H3K9me3-proximal proteins in human U937 cells by antibody-targeted ProtA-Turbo biotinylation

U937 human monocytic lymphoma cells, without fixation, were permeabilized with digitonin and incubated with an antibody against the heterochromatin mark H3K9me3 or with control rabbit IgG. A Protein A–TurboID fusion bound the antibody and biotinylated neighbouring proteins after biotin was added. Biotinylated proteins were then enriched on streptavidin beads and quantified.

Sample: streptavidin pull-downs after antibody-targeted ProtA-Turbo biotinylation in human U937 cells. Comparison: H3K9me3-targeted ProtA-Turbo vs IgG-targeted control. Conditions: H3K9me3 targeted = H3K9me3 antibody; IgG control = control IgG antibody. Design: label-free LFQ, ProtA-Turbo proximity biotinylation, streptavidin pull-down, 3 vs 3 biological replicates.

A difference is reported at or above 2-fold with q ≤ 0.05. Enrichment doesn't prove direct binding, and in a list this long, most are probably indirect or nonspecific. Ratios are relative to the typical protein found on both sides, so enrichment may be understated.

Of 1059 proteins tested, 153 were enriched.

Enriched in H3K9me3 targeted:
NSD3 (Histone-lysine N-methyltransferase NSD3) [Q9BZ95]: 150-fold, 3/3 agree; TRIM28 (Transcription intermediary factor 1-beta) [Q13263]: 140-fold, 3/3 agree; EHMT1 (Histone-lysine N-methyltransferase EHMT1) [Q9H9B1]: 100-fold, 3/3 agree; WIZ (Protein Wiz) [O95785]: 90-fold, 3/3 agree; NSD1 (Histone-lysine N-methyltransferase, H3 lysine-36 specific) [Q96L73]: 87-fold, 3/3 agree; EHMT2 (Histone-lysine N-methyltransferase EHMT2) [Q96KQ7]: 86-fold, 3/3 agree; INCENP (Inner centromere protein) [Q9NQS7]: 59-fold, 3/3 agree; ATRX (Transcriptional regulator ATRX) [P46100]: 44-fold, 3/3 agree; ZNF644 (Zinc finger protein 644) [Q9H582]: 42-fold, 3/3 agree; ZNF445 (Zinc finger protein 445) [P59923]: 38-fold, 3/3 agree; KMT2B (Histone-lysine N-methyltransferase 2B) [Q9UMN6]: 34-fold, 3/3 agree; RAI1 (Retinoic acid-induced protein 1) [Q7Z5J4]: 28-fold, 3/3 agree; SETDB2 (Histone-lysine N-methyltransferase SETDB2) [Q96T68]: 23-fold, 3/3 agree; RLF (Zinc finger protein Rlf) [Q13129]: 22-fold, 3/3 agree; KIF20A (Kinesin-like protein KIF20A) [O95235]: 21-fold, 3/3 agree; CHAMP1 (Chromosome alignment-maintaining phosphoprotein 1) [Q96JM3]: 18-fold, 3/3 agree; C10orf12 (C10orf12 protein) [A0PJI9]: 15-fold, 3/3 agree; ZMYM2 (Zinc finger MYM-type protein 2) [Q9UBW7]: 14-fold, 3/3 agree; ZNF12 (Zinc finger protein 12) [P17014]: 12-fold, 3/3 agree; ADNP2 (Activity-dependent neuroprotector homeobox protein 2) [Q6IQ32]: 11-fold, 3/3 agree; KDM1B (Lysine-specific histone demethylase 2) [Q8NB78]: 10-fold, 3/3 agree; ZNF292 (Zinc finger protein 292) [O60281]: 10-fold, 3/3 agree; MGA (MAX gene-associated protein) [Q8IWI9]: 10-fold, 3/3 agree; LRIF1 (Ligand-dependent nuclear receptor-interacting factor 1) [Q5T3J3]: 10-fold, 3/3 agree.
KDM5B (Lysine-specific demethylase 5B) [Q9UGL1]: 9.9-fold, 3/3 agree; DNMT3A (DNA (cytosine-5)-methyltransferase 3A) [Q9Y6K1]: 9.8-fold, 3/3 agree; SMCHD1 (Structural maintenance of chromosomes flexible hinge domain-containing protein 1) [A6NHR9]: 8.8-fold, 3/3 agree; KDM2A (Lysine-specific demethylase 2A) [Q9Y2K7]: 8.8-fold, 3/3 agree; CENPB (Major centromere autoantigen B) [P07199]: 8.8-fold, 3/3 agree; GTF3C1 (General transcription factor 3C polypeptide 1) [Q12789]: 8.8-fold, 3/3 agree; ZMYM4 (Zinc finger MYM-type protein 4) [Q5VZL5]: 8.7-fold, 3/3 agree; TASOR2 (Protein TASOR 2) [Q5VWN6]: 8.5-fold, 3/3 agree; ZMYM3 (Zinc finger MYM-type protein 3) [Q14202]: 8.4-fold, 3/3 agree; UHRF1 (E3 ubiquitin-protein ligase UHRF1) [Q96T88]: 8-fold, 3/3 agree; CCDC71L (Coiled-coil domain-containing protein 71L) [Q8N9Z2]: 7.7-fold, 3/3 agree; CDCA8 (Borealin) [Q53HL2]: 7.5-fold, 3/3 agree; PHF14 (PHD finger protein 14) [O94880]: 7.2-fold, 3/3 agree; GTF2I (General transcription factor II-I) [P78347]: 7.1-fold, 3/3 agree; NSD2 (Histone-lysine N-methyltransferase NSD2) [O96028]: 6.9-fold, 3/3 agree; PHF1 (PHD finger protein 1) [O43189]: 6.4-fold, 3/3 agree; JARID2 (Protein Jumonji) [Q92833]: 6.4-fold, 3/3 agree; CDCA7 (Cell division cycle-associated protein 7) [Q9BWT1]: 6.2-fold, 3/3 agree; MTF2 (Metal-response element-binding transcription factor 2) [Q9Y483]: 6-fold, 3/3 agree; POGZ (Pogo transposable element with ZNF domain) [Q7Z3K3]: 5.6-fold, 3/3 agree; SP140L (Nuclear body protein SP140-like protein) [Q9H930]: 5.4-fold, 3/3 agree; CBX5 (Chromobox protein homolog 5) [P45973]: 5.3-fold, 3/3 agree; BAZ1A (Bromodomain adjacent to zinc finger domain protein 1A) [Q9NRL2]: 5.3-fold, 3/3 agree; RNF169 (E3 ubiquitin-protein ligase RNF169) [Q8NCN4]: 5.3-fold, 3/3 agree.
PDS5A (Sister chromatid cohesion protein PDS5 homolog A) [Q29RF7]: 5.3-fold, 3/3 agree; ORC3 (Origin recognition complex subunit 3) [Q9UBD5]: 5.2-fold, 3/3 agree; CEBPB (CCAAT/enhancer-binding protein beta) [P17676]: 5.2-fold, 3/3 agree; CHD4 (Chromodomain-helicase-DNA-binding protein 4) [Q14839]: 5.1-fold, 3/3 agree; ZNF280C (Zinc finger protein 280C) [Q8ND82]: 5.1-fold, 3/3 agree; SP110 (Sp110 nuclear body protein) [Q9HB58]: 5-fold, 3/3 agree; ATAD2 (ATPase family AAA domain-containing protein 2) [Q6PL18]: 5-fold, 3/3 agree; ANAPC1 (Anaphase-promoting complex subunit 1) [Q9H1A4]: 5-fold, 3/3 agree; NIPBL (Nipped-B-like protein) [Q6KC79]: 5-fold, 3/3 agree; AHDC1 (Transcription factor Gibbin) [Q5TGY3]: 5-fold, 3/3 agree; CEBPE (CCAAT/enhancer-binding protein epsilon) [Q15744]: 4.9-fold, 3/3 agree; CBX3 (Chromobox protein homolog 3) [Q13185]: 4.9-fold, 3/3 agree; MBD1 (Methyl-CpG-binding domain protein 1) [Q9UIS9]: 4.7-fold, 3/3 agree; CCDC71 (Coiled-coil domain-containing protein 71) [Q8IV32]: 4.5-fold, 3/3 agree; MKI67 (Proliferation marker protein Ki-67) [P46013]: 4.4-fold, 3/3 agree; PRDM2 (PR domain zinc finger protein 2) [Q13029]: 4.3-fold, 3/3 agree; TRIP12 (E3 ubiquitin-protein ligase TRIP12) [Q14669]: 4.2-fold, 3/3 agree; ZMYND8 (MYND-type zinc finger-containing chromatin reader ZMYND8) [Q9ULU4]: 4.1-fold, 3/3 agree; RFC2 (Replication factor C subunit 2) [P35250]: 4.1-fold, 3/3 agree; ORC1 (Origin recognition complex subunit 1) [Q13415]: 4-fold, 3/3 agree; TCF20 (Transcription factor 20) [Q9UGU0]: 4-fold, 3/3 agree; CENPV (Centromere protein V) [Q7Z7K6]: 3.9-fold, 3/3 agree; KMT2A (Histone-lysine N-methyltransferase 2A) [Q03164]: 3.8-fold, 3/3 agree; CENPC (Centromere protein C) [Q03188]: 3.8-fold, 3/3 agree.
SMC5 (Structural maintenance of chromosomes protein 5) [Q8IY18]: 3.7-fold, 3/3 agree; SUZ12 (Polycomb protein SUZ12) [Q15022]: 3.7-fold, 3/3 agree; BAZ2A (Bromodomain adjacent to zinc finger domain protein 2A) [Q9UIF9]: 3.7-fold, 3/3 agree; L3MBTL3 (Lethal(3)malignant brain tumor-like protein 3) [Q96JM7]: 3.6-fold, 3/3 agree; TPX2 (Targeting protein for Xklp2) [Q9ULW0]: 3.6-fold, 3/3 agree; GTF3C5 (General transcription factor 3C polypeptide 5) [Q9Y5Q8]: 3.5-fold, 3/3 agree; BRD1 (BRD1 protein) [Q86X06]: 3.5-fold, 3/3 agree; CEBPA (CCAAT/enhancer-binding protein alpha) [P49715]: 3.5-fold, 3/3 agree; PRKDC (DNA-dependent protein kinase catalytic subunit) [P78527]: 3.5-fold, 3/3 agree; SCML2 (Sex comb on midleg-like protein 2) [Q9UQR0]: 3.4-fold, 3/3 agree; GTF3C3 (General transcription factor 3C polypeptide 3) [Q9Y5Q9]: 3.4-fold, 3/3 agree; SMARCA5 (SWI/SNF-related matrix-associated actin-dependent regulator of chromatin subfamily A member 5) [O60264]: 3.4-fold, 3/3 agree; EZH2 (Histone-lysine N-methyltransferase EZH2) [Q15910]: 3.3-fold, 3/3 agree; IFI16 (Gamma-interferon-inducible protein 16) [Q16666]: 3.3-fold, 3/3 agree; ZNF687 (Zinc finger protein 687) [Q8N1G0]: 3.2-fold, 3/3 agree; AURKB (Aurora kinase B) [Q96GD4]: 3.1-fold, 3/3 agree; SMC6 (Structural maintenance of chromosomes protein 6) [Q96SB8]: 3.1-fold, 3/3 agree; ATAD2B (ATPase family AAA domain-containing protein 2B) [Q9ULI0]: 3.1-fold, 3/3 agree; BAZ1B (Tyrosine-protein kinase BAZ1B) [Q9UIG0]: 3-fold, 3/3 agree; DNMT1 (DNA (cytosine-5)-methyltransferase 1) [P26358]: 3-fold, 3/3 agree; ZMYND11 (Zinc finger MYND domain-containing protein 11) [Q15326]: 3-fold, 3/3 agree; KDM5A (Lysine-specific demethylase 5A) [P29375]: 3-fold, 3/3 agree; CDCA2 (Cell division cycle-associated protein 2) [Q69YH5]: 2.9-fold, 3/3 agree; RFC3 (Replication factor C subunit 3) [P40938]: 2.9-fold, 3/3 agree.
MIDEAS (Mitotic deacetylase-associated SANT domain protein) [Q6PJG2]: 2.9-fold, 3/3 agree; HOXA10 (Homeobox protein Hox-A10) [P31260]: 2.8-fold, 3/3 agree; ADNP (Activity-dependent neuroprotector homeobox protein) [Q9H2P0]: 2.8-fold, 3/3 agree; PDS5B (Sister chromatid cohesion protein PDS5 homolog B) [Q9NTI5]: 2.8-fold, 3/3 agree; UTP3 (Something about silencing protein 10) [Q9NQZ2]: 2.8-fold, 3/3 agree; TMPO (Lamina-associated polypeptide 2, isoforms beta/gamma) [P42167]: 2.7-fold, 3/3 agree; ZNF592 (Zinc finger protein 592) [Q92610]: 2.7-fold, 3/3 agree; CDC27 (Cell division cycle protein 27 homolog) [P30260]: 2.7-fold, 3/3 agree; PHF6 (PHD finger protein 6) [Q8IWS0]: 2.6-fold, 3/3 agree; RIF1 (Telomere-associated protein RIF1) [Q5UIP0]: 2.6-fold, 3/3 agree; KIF18B (Kinesin-like protein KIF18B) [Q86Y91]: 2.5-fold, 3/3 agree; CDCA7L (Cell division cycle-associated 7-like protein) [Q96GN5]: 2.5-fold, 3/3 agree; ARHGAP11A (Rho GTPase-activating protein 11A) [Q6P4F7]: 2.5-fold, 3/3 agree; CDYL (Chromodomain Y-like protein) [Q9Y232]: 2.5-fold, 3/3 agree; MPHOSPH8 (M-phase phosphoprotein 8) [Q99549]: 2.5-fold, 3/3 agree; ATAD5 (ATPase family AAA domain-containing protein 5) [Q96QE3]: 2.5-fold, 3/3 agree; RING1 (E3 ubiquitin-protein ligase RING1) [Q06587]: 2.4-fold, 3/3 agree; TP53BP1 (TP53-binding protein 1) [Q12888]: 2.4-fold, 3/3 agree; DPF2 (Zinc finger protein ubi-d4) [Q92785]: 2.4-fold, 3/3 agree; HCFC2 (Host cell factor 2) [Q9Y5Z7]: 2.4-fold, 3/3 agree; RREB1 (Ras-responsive element-binding protein 1) [Q92766]: 2.3-fold, 3/3 agree; LIG3 (DNA ligase 3) [P49916]: 2.3-fold, 3/3 agree; STAG2 (Cohesin subunit SA-2) [Q8N3U4]: 2.3-fold, 3/3 agree; CBX4 (E3 SUMO-protein ligase CBX4) [O00257]: 2.3-fold, 3/3 agree.
RAD50 (DNA repair protein RAD50) [Q92878]: 2.3-fold, 2/2 agree; KMT5B (Histone-lysine N-methyltransferase KMT5B) [Q4FZB7]: 2.3-fold, 3/3 agree; DNTTIP2 (Deoxynucleotidyltransferase terminal-interacting protein 2) [Q5QJE6]: 2.2-fold, 3/3 agree; KAT7 (Histone acetyltransferase KAT7) [O95251]: 2.2-fold, 3/3 agree; SUV39H1 (Histone-lysine N-methyltransferase SUV39H1) [O43463]: 2.2-fold, 3/3 agree; ASH2L (Set1/Ash2 histone methyltransferase complex subunit ASH2) [Q9UBL3]: 2.2-fold, 3/3 agree; KMT5C (Histone-lysine N-methyltransferase KMT5C) [Q86Y97]: 2.2-fold, 3/3 agree; DYNLL1 (Dynein light chain 1, cytoplasmic) [P63167]: 2.1-fold, 3/3 agree; TASOR (Protein TASOR) [Q9UK61]: 2.1-fold, 3/3 agree; DIDO1 (Death-inducer obliterator 1) [Q9BTC0]: 2.1-fold, 3/3 agree; ZNF384 (Zinc finger protein 384) [Q8TF68]: 2.1-fold, 3/3 agree; PSIP1 (PC4 and SFRS1-interacting protein) [O75475]: 2.1-fold, 3/3 agree; MDC1 (Mediator of DNA damage checkpoint protein 1) [Q14676]: 2-fold, 3/3 agree; IKZF1 (DNA-binding protein Ikaros) [Q13422]: 2-fold, 3/3 agree.

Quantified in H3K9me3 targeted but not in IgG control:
MIS18A (Protein Mis18-alpha) [Q9NYP9]: 3/3 replicates; ZNF92 (Zinc finger protein 92) [Q03936]: 3/3 replicates; DNMT3B (DNA (cytosine-5)-methyltransferase 3B) [Q9UBC3]: 3/3 replicates; ING5 (Inhibitor of growth protein 5) [Q8WYH8]: 3/3 replicates; BANP (Protein BANP) [Q8N9N5]: 3/3 replicates; MSL2 (E3 ubiquitin-protein ligase MSL2) [Q9HCI7]: 3/3 replicates; ZNF845 (Zinc finger protein 845) [Q96IR2]: 3/3 replicates; ZBTB48 (Zinc finger and BTB domain-containing protein 48) [P10074]: 3/3 replicates; ZNF174 (Zinc finger protein 174) [Q15697]: 3/3 replicates; MSL1 (Male-specific lethal 1 homolog) [Q68DK7]: 3/3 replicates.
ZNF646 (Zinc finger protein 646) [O15015]: 3/3 replicates; MTBP (Mdm2-binding protein) [Q96DY7]: 3/3 replicates; CDCA5 (Sororin) [Q96FF9]: 3/3 replicates; KIF2C (Kinesin-like protein KIF2C) [Q99661]: 3/3 replicates; BRCA1 (Breast cancer type 1 susceptibility protein) [P38398]: 3/3 replicates; ZNF107 (Zinc finger protein 107) [Q9UII5]: 3/3 replicates; ATP2A3 (Sarcoplasmic/endoplasmic reticulum calcium ATPase 3) [Q93084]: 3/3 replicates; EZH1 (Histone-lysine N-methyltransferase EZH1) [Q92800]: 3/3 replicates; ZBTB33 (Transcriptional regulator Kaiso) [Q86T24]: 3/3 replicates.

TRIM28 (KAP1), the H3K9 methyltransferases EHMT1, EHMT2 and SETDB2, and WIZ rank among the most enriched, alongside many KRAB-type zinc finger proteins that recruit H3K9 methylation to repeats. The de novo DNA methyltransferases DNMT3A and DNMT3B and centromere proteins such as CENPB and MIS18A also appear, consistent with heterochromatin at (peri)centromeres and silenced repeats.